== Lysosome-Related Organelle protein (lro-1) in Caenorhabditis elegans ==

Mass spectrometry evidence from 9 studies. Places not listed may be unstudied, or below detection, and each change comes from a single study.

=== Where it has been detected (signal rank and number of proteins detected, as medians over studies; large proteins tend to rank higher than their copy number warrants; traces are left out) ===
- adult: #20 of 56 (1 study)
- whole organism: #740 of 4300 (4 studies, 110 to 920)
- whole animal: #850 of 4700 (2 studies, 580 to 1100)
- whole worm: #740 of 1400 (1 study)

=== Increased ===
- day 6 vs day 0, wild type — insoluble protein aggregates from Caenorhabditis elegans — 32× (n=3)

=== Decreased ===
- vhl-1(ok161) mutant vs wild type — young adult Caenorhabditis elegans worms — 2.2× (n=3)

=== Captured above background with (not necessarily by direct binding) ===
- anti-Lys48-linked polyubiquitin IP vs anti-FLAG control IP — immunoprecipitates from wild-type Caenorhabditis elegans at day 5 of adulthood — 4.1× (n=3)